# Sus scrofa N-acetylneuraminate lyase (NPL)

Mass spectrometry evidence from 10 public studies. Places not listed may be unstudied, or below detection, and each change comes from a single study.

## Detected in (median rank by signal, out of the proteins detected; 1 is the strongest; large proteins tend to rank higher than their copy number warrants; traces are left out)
- kidney: #410 of 3300 (1 study)
- lung: #940 of 4600 (1 study)
- lung: #1300 of 6100 (1 study)
- lung lower lobe: #1100 of 3200 (1 study)
- lung upper lobe: #1200 of 2900 (1 study)
- endometrium: #1700 of 5100 (1 study)
- proximal colon: #1600 of 3500 (1 study)
- liver: #2100 of 5600 (1 study)
- distal colon: #1700 of 3200 (1 study)
- peripheral blood mononuclear cells: #1800 of 2800 (1 study)

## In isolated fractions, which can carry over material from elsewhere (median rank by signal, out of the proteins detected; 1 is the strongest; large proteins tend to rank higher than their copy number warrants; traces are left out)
- kidney, cytosol: #440 of 1600 (1 study)

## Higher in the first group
- backfat of Ningxiang barrow pigs; 360 days vs 60 days of age: 1.3× (n=3)